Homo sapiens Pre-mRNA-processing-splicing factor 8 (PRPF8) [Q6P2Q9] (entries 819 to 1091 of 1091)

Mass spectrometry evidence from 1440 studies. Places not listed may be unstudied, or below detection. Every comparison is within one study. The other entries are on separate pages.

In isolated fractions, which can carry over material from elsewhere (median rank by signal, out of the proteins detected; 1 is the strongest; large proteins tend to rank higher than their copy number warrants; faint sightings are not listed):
HEK293 cells, exported nanoparticle-condensate complexes: rank 48 of 2500 (1 study)
PC-3 cells, membranes: rank 65 of 4600 (1 study)
K562 cells, NP-40-soluble fraction: rank 72 of 5400 (1 study)
Jurkat cells, nucleus: rank 43 of 1900 (1 study)
NCI-H358 tumoroids, extracellular matrix extract: rank 50 of 2500 (1 study)
pancreatic cancer cell lines, nucleus: rank 56 of 2800 (1 study)
REH cells, nucleus: rank 40 of 1400 (1 study)
keratinocytes, integrin adhesion complexes: rank 42 of 1500 (1 study)
HEK293T cells, microsomes: rank 90 of 6400 (1 study)
U2OS cells, microtubule-enriched residue: rank 66 of 2800 (1 study)
naive pluripotent stem cells, chromatin: rank 96 of 5600 (1 study)
fetal cortex cerebroids, insoluble extracellular matrix fraction: rank 66 of 2500 (1 study)
Huh7 cells, cytoplasm: rank 100 of 5700 (1 study)
PC-3 cells, extracellular vesicles: rank 83 of 3600 (1 study)
H1299 cells, nuclear inclusions: rank 86 of 3300 (1 study)
PNT2 cells, membranes: rank 85 of 3000 (1 study)
HEK293 cells, Sarkosyl-soluble fraction: rank 98 of 3300 (1 study)
foreskin fibroblasts, nucleus: rank 120 of 4500 (1 study)
HEK293 cells, nucleus: rank 68 of 1200 (1 study)
HEK293F cells, nucleus: rank 150 of 5100 (1 study)
RT4 cells, amyloid fraction: rank 84 of 1300 (1 study)
retina, extracellular vesicles: rank 86 of 1300 (1 study)
SK-BR-3 cells, membranes: rank 120 of 2500 (1 study)
brain microvessels, microvessels: rank 100 of 1600 (1 study)
RS4;11 cells, cell surface: rank 130 of 2600 (1 study)
kidney organoids, cellular fraction: rank 170 of 4100 (1 study)
U2OS cells, chromatin: rank 160 of 3600 (2 studies, 140 to 180)
MOLM-13 cells, mitochondria: rank 120 of 2100 (1 study)
kidney organoids, extracellular matrix: rank 160 of 3500 (1 study)
EBV B lymphoblastoid cells, cell surface: rank 150 of 2700 (1 study)
SU-DHL-5 cells, chromatin: rank 180 of 3400 (1 study)
HEK293 cells, cytosol: rank 180 of 3500 (1 study)
HEK293T cells, polyG inclusions: rank 70 of 520 (1 study)
primary NK cells, extracellular vesicles: rank 130 of 1700 (1 study)
ARH-77 cells, cell surface: rank 160 of 2500 (1 study)
BV-173 cells, cell surface: rank 180 of 2500 (1 study)
AMO-1 cells, cell surface: rank 190 of 2600 (3 studies, 180 to 480)
RPMI 8226 cells, cell surface: rank 200 of 2900 (2 studies, 170 to 230)
L363 cells, cell surface: rank 200 of 3000 (1 study)
BEL-1 cells, cell surface: rank 180 of 2300 (1 study)
MCF-7 cells, extracellular vesicles: rank 170 of 2000 (4 studies, 92 to 510)
colorectal cancer cell lines, culture medium: rank 240 of 4100 (1 study)
LNCaP cells, extracellular vesicles: rank 240 of 3800 (1 study)
HCT116 cells, cytoplasm: rank 220 of 3200 (1 study)
HEK293 cells, nucleoplasm: rank 240 of 3700 (2 studies, 190 to 280)
NCI-H358 cells in decellularized lung scaffold, extracellular matrix extract (Homo sapiens with Rattus norvegicus): rank 220 of 3000 (1 study)
MM.1S cells, cell surface: rank 220 of 2900 (1 study)
KOPN-8 cells, cell surface: rank 180 of 2100 (1 study)
fibroblasts, organelles: rank 330 of 6700 (1 study)
pancreatic cancer cell lines, culture medium: rank 260 of 4100 (1 study)
REH cells, cell surface: rank 190 of 2300 (1 study)
cancer-associated fibroblasts, culture medium: rank 270 of 4100 (1 study)
LAPC-4 cells, extracellular vesicles: rank 320 of 5600 (1 study)
lung cancer cell lines, culture medium: rank 270 of 4100 (1 study)
cerebral cortex, microvessels: rank 330 of 6100 (1 study)
trophectoderm stem cells, cell surface: rank 140 of 1000 (1 study)
Jurkat cells, extracellular vesicles: rank 240 of 3100 (2 studies, 120 to 360)
virions (Zaire ebolavirus with Homo sapiens): rank 260 of 3300 (1 study)
coronary artery endothelial cells, nucleus: rank 150 of 1200 (1 study)
DiFi cells, extracellular nanoparticles: rank 160 of 1300 (1 study)
SUP-B15 cells, cell surface: rank 220 of 2300 (1 study)
HEK293 cells, polysome fractions 9-10: rank 240 of 2900 (1 study)
angular gyrus, sarkosyl-insoluble fraction: rank 410 of 7500 (1 study)
SEM cells, cell surface: rank 230 of 2400 (1 study)
HBEC34-KT cells, culture medium: rank 340 of 5000 (1 study)
fetal cortex cerebroids, soluble ECM fraction: rank 260 of 2800 (1 study)
engineered vascular tissue, ECM-enriched extract (guanidine): rank 440 of 7800 (1 study)
rhabdomyosarcoma cells, membranes: rank 330 of 4500 (1 study)
breast cancer bone metastatic cells, Dact1 condensates: rank 170 of 1100 (1 study)
HEK293 cells, polysome fractions 11-20: rank 250 of 2300 (1 study)
K562 cells, lysosomal insoluble fraction: rank 330 of 3600 (1 study)
fibroblasts, organelles (Homo sapiens with Murine respirovirus): rank 480 of 6700 (1 study)
MIA PaCa-2 cells, membranes: rank 280 of 2300 (1 study)
BEAS-2B cells, nucleus: rank 350 of 3600 (1 study)
fetal cortex cerebroids, cellular CHAPS-soluble fraction: rank 310 of 2700 (1 study)
blood serum, depleted of abundant proteins: rank 190 of 980 (2 studies, 160 to 220)
K562 cells, extracellular vesicles: rank 260 of 1700 (2 studies, 210 to 310)
KM12L4a cells, culture medium: rank 320 of 2700 (1 study)
TOM-1 cells, cell surface: rank 300 of 2300 (1 study)
U2OS cells, nucleus: rank 300 of 2300 (2 studies, 280 to 320)
trophectoderm stem cells, nanovesicles: rank 280 of 2100 (1 study)
MIHA cells, extracellular vesicles: rank 280 of 1800 (1 study)
fibroblasts, cytosol: rank 530 of 6100 (1 study)
HEK293 cells, soluble fraction: rank 440 of 4300 (1 study)
cerebral cortex, sarkosyl-insoluble fraction: rank 300 of 1800 (1 study)
IMR-90 cells, insoluble fraction: rank 600 of 7300 (1 study)
Caco-2 cells, culture medium: rank 320 of 2000 (1 study)
brain microvascular endothelial cells, extracellular vesicles: rank 290 of 1500 (1 study)
myoblasts, membranes: rank 410 of 3000 (1 study)
pancreatic cancer cell lines, cell surface: rank 450 of 3600 (1 study)
fibroblasts, cytosol (Homo sapiens with Murine respirovirus): rank 610 of 5900 (1 study)
MEG-01 cells, secretome: rank 400 of 2300 (1 study)
MDA-MB-231 cells, nucleus: rank 570 of 4600 (1 study)
SW480 cells, extracellular vesicles: rank 390 of 2000 (1 study)
A549 cells, nucleus: rank 340 of 1500 (1 study)
BLaER1 cells, chromatin: rank 610 of 4800 (1 study)
HCT116 cells, membranes: rank 500 of 3100 (2 studies, 200 to 800)
HNSCC cell lines, culture medium: rank 490 of 3000 (1 study)
glioblastoma cells, mitochondria-associated membranes: rank 780 of 7500 (1 study)
MDA-MB-231 cells, culture medium: rank 470 of 2700 (1 study)
SH-SY5Y cells, extracellular neuromelanin-like granules: rank 400 of 1900 (1 study)
liver, low-speed pellet: rank 570 of 3600 (1 study)
kidney tubulointerstitium, extracellular matrix-enriched fraction: rank 370 of 1500 (1 study)
HEK293T cells, extracellular vesicles: rank 440 of 2100 (3 studies, 88 to 450)
COLO 205 cells, extracellular vesicles: rank 440 of 2100 (1 study)
HD-MB03 cells, nucleus: rank 450 of 2200 (1 study)
Caco-2 cells, extracellular vesicles: rank 400 of 1700 (1 study)
iPSC-derived cardiac fibroblast matrix, decellularized extracellular matrix: rank 790 of 5700 (1 study)
MDA-MB-468 cells, culture medium: rank 520 of 2400 (1 study)
glioblastoma cells, culture medium: rank 500 of 2300 (1 study)
LoVo cells, extracellular vesicles: rank 470 of 2000 (1 study)
MDA-MB-231 cells, sheddome supernatant: rank 490 of 2100 (1 study)
KE-37 cells, centrosomes: rank 600 of 3000 (1 study)
MIA PaCa-2 cells, culture medium: rank 590 of 2600 (1 study)
C-33 A cells, cytoplasm: rank 560 of 2300 (1 study)
HEK293F cells, sucrose cushion pellet: rank 530 of 2000 (1 study)
RPE1 cells, DNA-protein cross-links: rank 550 of 2200 (1 study)
HepG2 cells, mitochondria: rank 480 of 1700 (1 study)
lung, extracellular vesicles: rank 510 of 1800 (1 study)
HIPEC cells, extracellular vesicles (Homo sapiens with Human betaherpesvirus 5): rank 570 of 2300 (1 study)
SH-SY5Y cells, cell surface: rank 580 of 2300 (1 study)
PANC-1 cells, culture medium: rank 640 of 2800 (1 study)
NGP cells, plasma membrane: rank 900 of 5500 (1 study)
retinal pigment epithelium, mitochondria-enriched fraction: rank 790 of 4100 (1 study)
NCCIT cells, membranes: rank 720 of 3400 (1 study)
HEK293 cells, mitochondria: rank 920 of 5300 (2 studies, 630 to 1200)
A549 cells, early endosomes (Homo sapiens with Influenza A virus): rank 1100 of 7400 (1 study)
HIPEC cells, extracellular vesicles: rank 630 of 2200 (1 study)
HCT116 cells, mitochondria: rank 710 of 2700 (1 study)
MDS-L cells, nucleus: rank 670 of 2400 (1 study)
T128 cells, cell surface: rank 720 of 2800 (1 study)
16HBE14o- cells, microvesicles: rank 900 of 3800 (1 study)
MOLM-14 cells, extracellular vesicles: rank 840 of 2800 (1 study)
K562 cells, lysosomes: rank 1000 of 3700 (1 study)
retina, RIPA buffer extract: rank 1100 of 4600 (1 study)
A549 cells, late endosomes (Homo sapiens with Influenza A virus): rank 1400 of 7200 (1 study)
NLF cells, plasma membrane: rank 1200 of 4300 (1 study)
retina, lysis buffer extract: rank 1200 of 4400 (1 study)
NB-EBC1 cells, plasma membrane: rank 1400 of 5000 (1 study)
HEK293F cells, cytoplasm: rank 1700 of 5700 (1 study)
engineered vascular tissue, soluble extract: rank 2400 of 8100 (1 study)

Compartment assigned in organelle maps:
nucleus: U2OS cells, NCI-H1568 cells, NCI-H727 cells, MRC-5 cells, liver, HEK293 cells, SGBS adipocytes, SGBS preadipocytes, THP-1 cells, iNeurons, HCT116 cells, CFBE41o- cells

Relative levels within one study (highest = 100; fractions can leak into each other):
embryoid bodies 100, induced pluripotent stem cells 84, foreskin fibroblasts 55
RS4;11 cells cell surface 100, REH cells cell surface 78, EBV B lymphoblastoid cells cell surface 74, BEL-1 cells cell surface 59, down to TOM-1 cells cell surface 39
KYSE-270 cells 100, SU.86.86 cells 82, COR-L24 cells 53, TT cells 49
PNT2 cells membranes 100, SK-BR-3 cells membranes 80, Caco-2 cells membranes 18
induced pluripotent stem cells 100, iPSC-derived endothelial cells 35, HUVEC 29
fractions of trophectoderm stem cells: nanovesicles 100, whole 93, extracellular vesicles 17
stromal vascular fraction 100, white adipose tissue 49, adipocytes 34
HEK293T cells 100, HCT116 cells 90, RPE1 cells 56, U2OS cells 55
fractions of neural stem cells: nucleus 100, whole 30, cytosol 27
fractions of HEK293T cells: microsomes 100, whole 58, REEP5-positive ER membrane vesicles 46
fractions of HEK293T cells: microsomes 100, SEC61b-positive ER membrane vesicles 49, whole 45
fractions of MDA-MB-231 cells: small extracellular vesicles 100, large extracellular vesicles 68, blebbisomes 66, motile vesicles 40

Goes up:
triple-negative breast tumor vs matched adjacent non-tumor tissue, in surgically resected breast tissue from patients with triple-negative breast cancer: 1.5-fold (n=9)
ERRα shRNA knockdown vs control shRNA, in human Caki-1 clear cell renal carcinoma cells: 3.6-fold (n=3)
colon tumour vs non-tumour mucosa, in extracellular vesicles isolated from the interstitium of human colon tissue: 2.8-fold (n=10)
colorectal adenocarcinoma vs matched benign colonic mucosa, in colorectal adenocarcinoma tissue of colorectal cancer patients vs colonic mucosa of colorectal cancer patients: 2.3-fold (n=15)
active eosinophilic esophagitis vs controls without active disease, in esophageal biopsies from people: 1.7-fold (n=15)
MG132 vs DMSO in cysteine-free medium, in human HEK293T cells: 2.3-fold (n=4)
MLN4924 vs DMSO in cysteine-free medium, in human HEK293T cells: 1.7-fold (n=4)
HNF4A DNA-binding domain deletion vs wild type, at day 16, in immature hepatocytes (day 16 of differentiation) derived from human embryonic stem cells: 1.7-fold (n=4)
poliovirus (3 h) vs mock, in polysomes isolated from human Huh7 cells: 2.5-fold (n=3)
poliovirus (4 h) vs mock, in polysomes isolated from human Huh7 cells: 1.9-fold (n=3)
iPSC 201B7 vs parental dermal fibroblasts, in human induced pluripotent stem cells 201B7 vs human dermal fibroblasts HDF1388 in culture: 2.5-fold (n=3)
aneurysm tissue without thrombus vs control aorta, in infrarenal abdominal aorta tissue from human adults: 3.2-fold (n=5)
JC polyomavirus infection (day 28) vs mock infection, in small extracellular vesicles from the supernatant of human iPSC-derived astrocytes: quantified only in JCPyV D28 (n=4)
hepatocellular carcinoma tumor vs adjacent non-tumor tissue, in liver tissue from patients with hepatocellular carcinoma: 2.2-fold (n=124)
lymphocyte-rich hepatocellular carcinoma vs adjacent normal tissue, in formalin-fixed paraffin-embedded liver tissue from patients with hepatocellular carcinoma: 1.5-fold (n=13)
fibrotic uninvolved airways vs non-fibrotic control airways, in airway cells laser-microdissected from human lung tissue sections: 2-fold (n=6)
fibrotic honeycomb airways vs non-fibrotic control airways, in airway cells laser-microdissected from human lung tissue sections: 1.9-fold (n=6)
Plasmax vs DMEM culture medium, in human MDA-MB-231BR breast cancer cells: quantified only in Plasmax (n=3)
2 days after wounding vs 1 day after wounding, in full-thickness skin biopsies from leg wounds of healthy older adults: 1.3-fold (n=14)
TNF plus cycloheximide (24 h) vs before treatment, in culture supernatant of human THP-1 cells: 3.6-fold (n=4)
TNF plus Smac mimetic plus IDN-6556 (3 h) vs untreated, in culture supernatant of human U937 cells: 2.3-fold (n=4)
TNF plus Smac mimetic plus IDN-6556 (7 h) vs untreated, in culture supernatant of human U937 cells: 3.6-fold (n=4)

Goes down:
PR8 virus with NS1 F103/M106 infection vs mock, in human A549 cells: 1.5-fold (n=6)
term vs second trimester gestation, in extracellular vesicles isolated from human amniotic fluid: 1.8-fold (n=6)
EBV infection (28 days) vs uninfected, in primary B cells isolated from human peripheral blood and cultured: 1.3-fold (n=3)
24 h after induction vs uninduced, both DMSO vehicle, in chromatin fraction of human BLaER1 cells: 1.9-fold (n=3)
cortical organoids (BrainPhys medium) vs undifferentiated iPSCs, in 10-week cortical organoids differentiated from human induced pluripotent stem cells vs human induced pluripotent stem cells (UCLiOO017-A-1 line): 1.6-fold (n=3)
Toxoplasma gondii infection vs uninfected, in cultured human cells: 2.8-fold (n=6)
conversion into adipocyte-like cells vs non-converted fibroblasts, in normal human dermal fibroblasts cultured in vitro: 1.6-fold (n=6)
3D bioreactor vs 2D plate culture, exomeres, in conditioned medium of human DiFi colorectal cancer cells: 3.5-fold (n=3)
day 12 of hepatogenic differentiation vs day 0 undifferentiated, in human induced pluripotent stem cells undergoing hepatogenic differentiation: 2.1-fold (n=4)
day 12 of HC3X differentiation vs day 0 undifferentiated, in human induced pluripotent stem cells undergoing hepatogenic differentiation: 2.7-fold (n=4)
day 20 of HC3X differentiation vs day 0 undifferentiated, in human induced pluripotent stem cells undergoing hepatogenic differentiation: 2.7-fold (n=4)
ionizing radiation-induced senescence vs proliferating cells, in human hTERT RPE-1 retinal pigment epithelial cells: 2.3-fold (n=4)
day 7 vs day 0 of differentiation, in human imBMEP-A immortalized bone marrow erythroid progenitor cells: 1.9-fold (n=8)
Ngn2-induced neurons (18 days) vs hiPSCs, in human hiPSC-derived Ngn2-induced neurons vs human hiPSCs: 1.6-fold (n=2)
day 1 vs day 0 of neuronal differentiation, in H9 human embryonic stem cells differentiating into induced neurons by NGN2 induction: 1.3-fold (n=2)
day 2 vs day 0 of neuronal differentiation, in H9 human embryonic stem cells differentiating into induced neurons by NGN2 induction: 1.4-fold (n=2)
day 8 vs day 0 of neuronal differentiation, in H9 human embryonic stem cells differentiating into induced neurons by NGN2 induction: 1.4-fold (n=2)
day 10 vs day 0 of neuronal differentiation, in H9 human embryonic stem cells differentiating into induced neurons by NGN2 induction: 1.3-fold (n=2)
9 days of differentiation vs undifferentiated iPSCs, in human iPSC-derived NGN2-induced glial-free excitatory neurons (igNeurons) differentiated from iPSCs: 1.7-fold (n=3)
day 40 neurons vs undifferentiated iPSCs, in human iPSC-derived NGN2-induced glial-free excitatory neurons (igNeurons) differentiated from iPSCs: 4.2-fold (n=3)
day 60 vs day 5 of maturation, wild type, in human iPSC-derived cardiomyocytes: 1.8-fold (n=3)
day 60 vs day 5 of maturation, cTnC D65A mutant, in human iPSC-derived cardiomyocytes: 1.8-fold (n=3)
iPSC-derived endothelial cells (day 21) vs undifferentiated iPSCs, in human iPSC-derived endothelial cells vs human induced pluripotent stem cells: 2.4-fold (n=3)
day 28 of neuronal differentiation vs undifferentiated iPSCs, in human KOLF2.1J iPSCs differentiated into neurons in culture: 1.6-fold (n=5)
day 21 of differentiation vs day 0 iPSCs, in human Ff-I01 iPSCs differentiated into hepatocyte-like cells in 2D culture: 1.5-fold (n=3)
heat shock (2 h recovery) vs mock shock, in NP-40-soluble proteins of human K562 cells: 1.3-fold (n=3)
MYLIP knockdown vs non-targeting control, in lysosomes isolated by Lyso-IP from human K562 CRISPRi cells (total lysosomal extract): 1.4-fold (n=3)
ATP6V1E1 knockdown vs non-targeting control, in lysosomes isolated by Lyso-IP from human K562 CRISPRi cells (total lysosomal extract): 2.1-fold (n=3)
aortic valve stenosis vs mitral valve regurgitation, in left ventricular myocardial tissue of human adults: 1.8-fold (n=17)
CL1-5 cell line vs CL1-0 cell line, in membrane proteins from human lung adenocarcinoma cell lines: 1.6-fold (n=3)
M1 macrophages vs monocytes, in monocyte-derived myeloid cells from healthy human blood donors vs monocytes from healthy human blood donors: 1.5-fold (n=3)
M2 macrophages vs monocytes, in monocyte-derived myeloid cells from healthy human blood donors vs monocytes from healthy human blood donors: 1.7-fold (n=3)
palbociclib (7 days) vs DMSO, in serum-containing medium, in human MDA-MB-231 breast cancer cells: 1.8-fold (n=2)
palbociclib (7 days) vs DMSO, serum-free medium for the last 24 h, in human MDA-MB-231 breast cancer cells: 1.6-fold (n=3)
palbociclib (7 days) vs DMSO, in serum-free culture medium of human MDA-MB-231 breast cancer cells: 1.5-fold (n=3)
formalin-fixed paraffin-embedded vs fresh frozen preservation, in WHO grade I meningioma tumour tissue from patients: 2.3-fold (n=8)
5 uM brequinar (7 days) vs DMSO, in human PaTu-8902 pancreatic cancer cells: 1.6-fold (n=3)
day 8 vs day 0 of neuronal induction, 2D culture, in human ReNcell neural stem cells differentiated into neurons: 1.4-fold (n=2)
day 18 vs day 0 of neuronal induction, 2D culture, in human ReNcell neural stem cells differentiated into neurons: 1.8-fold (n=2)
palbociclib alone (enlarged) vs palbociclib plus Torin1 for 6 days, in human RPE1 cells arrested in G1 with palbociclib: 1.4-fold (n=3)
aging vs control, in human WI-38 fibroblast cells: 1.8-fold

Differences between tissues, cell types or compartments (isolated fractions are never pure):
embryonal carcinoma cells vs foreskin fibroblasts, in Homo sapiens: 1.8-fold higher (n=3)
primary adipocytes vs stromal vascular fraction, in Homo sapiens: 3-fold lower (n=7)
cancer-associated fibroblasts vs cancer cell lines, in Homo sapiens: 1.5-fold lower (n=3)
nucleus vs cytosol, resting cells, in Homo sapiens CD4+ T cells: 8.5-fold higher (n=3)
isolated cerebral vessels vs bulk cortical tissue, in cortical brain tissue of healthy adult humans: 6.5-fold higher (n=4)
nucleus vs cytoplasm in mock-infected cells, in Homo sapiens cultured cells: 21-fold higher (n=4)
supermeres vs extracellular vesicle pellet, 2D culture, in conditioned medium of human DiFi colorectal cancer cells: 7.1-fold lower (n=3)
supermeres vs extracellular vesicle pellet, 3D culture, in conditioned medium of human DiFi colorectal cancer cells: quantified only in EV pellet 3D (n=3)
non-vesicular fraction vs small EVs, in conditioned medium of human DiFi colorectal cancer cells grown in a 3D hollow-fiber bioreactor: quantified only in Non-vesicular (n=4)
embryonic stem cells vs foreskin fibroblasts, in Homo sapiens: 1.6-fold higher (n=3)
epithelium overlying fibroblastic foci vs IPF alveoli, in laser-capture microdissected formalin-fixed lung tissue from humans: 4.8-fold higher (n=11)
fibroblastic foci vs IPF alveoli, in laser-capture microdissected formalin-fixed lung tissue from humans: 3.5-fold higher (n=12)
fibroblasts vs iPSCs, in Homo sapiens: 1.5-fold lower (n=3)
foreskin fibroblasts vs H9 embryonic stem cells, in Homo sapiens: 1.3-fold lower (n=3)
nuclear vs cytoplasmic fraction, mock-infected, in Homo sapiens foreskin fibroblasts: 28-fold higher (n=3)
nuclear fraction vs cytoplasmic fraction, in Homo sapiens HEK293F cells: 18-fold higher (n=4)
microsomes vs cell lysate, in human HEK293T cells expressing cleavable epitope-tagged REEP5: 1.7-fold higher (n=3)
microsomes vs cell lysate, in human HEK293T cells expressing cleavable epitope-tagged SEC61b: 2.1-fold higher (n=3)
Huh-7 Lunet hepatoma cells vs HEK293 cells, in Homo sapiens: 1.9-fold lower (n=4)
HUVECs vs iPSCs, in Homo sapiens: 3-fold lower (n=3)
neurites vs somata, wild-type ZNF804A, in Homo sapiens iPSC-derived cortical neurons: 2.2-fold lower (n=5)
100,000 g pellet vs 10,000 g pellet, in extracellular vesicles from conditioned medium of human Jurkat cells: 1.6-fold lower (n=3)
CD44-negative GLAST-negative oligodendrocyte-like cells vs CD44-positive GLAST-positive astrocyte-like cells, in sorted cells of the IDH1-mutant astrocytoma-derived line LGG275 after growth factor withdrawal: 1.6-fold higher (n=3)
liver sinusoidal endothelial cells vs hepatocytes, in Homo sapiens: 1.6-fold higher (n=3)
MoVes vs small EVs, in extracellular vesicles from human MDA-MB-231 breast cancer cells: 2.4-fold lower (n=3)
nucleus vs whole cell input, in human neural stem cells: 3.2-fold higher (n=4)
nucleus vs cytosol, in human neural stem cells: 3.7-fold higher (n=4)
stroma vs tumor epithelium, in Homo sapiens: 4.2-fold lower (n=15)
PC3 vs 22RV1 cells, both vehicle controls in full medium, in Homo sapiens: 2.1-fold higher (n=2)
SCC-25 cells vs HSC-6 cells, in Homo sapiens: 1.5-fold lower (n=3)
tumor cell compartment vs stroma compartment, primary tumor, in Homo sapiens: quantified only in Primary tumor (n=12)
small extracellular vesicles vs cell lysate, in human SW480 colorectal cancer cells: quantified only in SW480 lysate (n=3)
large extracellular vesicles vs cell lysate, in human SW480 colorectal cancer cells: 33-fold lower (n=3)
small membrane-bound remnants vs cell lysate, in human SW480 colorectal cancer cells: 8-fold lower (n=3)
small extracellular vesicles vs cell lysate, in human SW620 colorectal cancer cells: 53-fold lower (n=3)
large extracellular vesicles vs cell lysate, in human SW620 colorectal cancer cells: 48-fold lower (n=3)
small membrane-bound remnants vs cell lysate, in human SW620 colorectal cancer cells: 27-fold lower (n=3)
extracellular vesicles vs whole cell lysate, in Homo sapiens trophectoderm stem cells: 5.1-fold lower (n=6)
whole adipose tissue vs stromal vascular fraction, in Homo sapiens: 2-fold lower (n=7)

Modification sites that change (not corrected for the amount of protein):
K1294 acetylation (Q6P2Q9): HDAC3 knockout with catalytically inactive HDAC3 vs wild type, in human HAP1 cells: 1.7-fold higher (n=3)
K1300 acetylation (Q6P2Q9): HDAC3 knockout with catalytically inactive HDAC3 vs wild type, in human HAP1 cells: 1.5-fold higher (n=3)
K769 acetylation (Q6P2Q9): KANSL2 knockout vs wild type, in human JJN3 multiple myeloma cells: 1.4-fold lower (n=4)
S1355 phosphorylation (Q6P2Q9): 10% serum (10 min) vs untreated, in human HaCaT cells: 3.2-fold lower (n=4)
S2037 phosphorylation (Q6P2Q9): 10% serum (10 min) vs untreated, in human BT-474 cells: 13-fold higher (n=4)
S2094 phosphorylation (Q6P2Q9): 10% serum (10 min) vs untreated, in human HepG2 cells: 19-fold higher (n=4)
T1404 phosphorylation (Q6P2Q9): USP7 inhibitor (4 h) vs untreated, in human retinal pigment epithelial cells: 2.1-fold higher (n=2)
T2042 phosphorylation (Q6P2Q9): 30 min anti-IgM stimulation vs unstimulated, both with DMSO solvent, in human BL-2 Burkitt lymphoma cells: 1.6-fold higher (n=2)
T2042 phosphorylation (Q6P2Q9): DYRK1A(WT)-SFB overexpression vs parental, in human RPE-1 retinal pigment epithelial cells: 2.1-fold lower (n=4)
T2042 phosphorylation (Q6P2Q9): kinase-dead DYRK1A(K188R)-SFB vs wild-type DYRK1A-SFB overexpression, in human RPE-1 retinal pigment epithelial cells: 1.5-fold higher (n=4)
T2044 phosphorylation (Q6P2Q9): 10% serum (10 min) vs untreated, in human HaCaT cells: 6-fold higher (n=4)
Y2062 phosphorylation (Q6P2Q9): 30 min anti-IgM stimulation vs unstimulated, both with DMSO solvent, in human BL-2 Burkitt lymphoma cells: 1.6-fold higher (n=2)
Y2062 tyrosine phosphorylation (Q6P2Q9): CSK inhibitor (15 min) vs DMSO, in human DOHH2 B-cell lymphoma cells: 1.5-fold lower (n=3)
Y2062 tyrosine phosphorylation (Q6P2Q9): CSK inhibitor (120 min) vs DMSO, in human DOHH2 B-cell lymphoma cells: 1.7-fold lower (n=3)
Y2091 phosphotyrosine (Q6P2Q9): BTK L528W vs wild-type BTK, both DMSO-treated, in human TMD8 lymphoma cells expressing BTK: 1.5-fold lower (n=2)
Y2091 phosphotyrosine (Q6P2Q9): pirtobrutinib vs DMSO in wild-type BTK cells, in human TMD8 lymphoma cells expressing BTK: 1.5-fold lower (n=2)
Y2091 phosphotyrosine (Q6P2Q9): pirtobrutinib vs DMSO in BTK L528W cells, in human TMD8 lymphoma cells expressing BTK: 1.5-fold lower (n=3)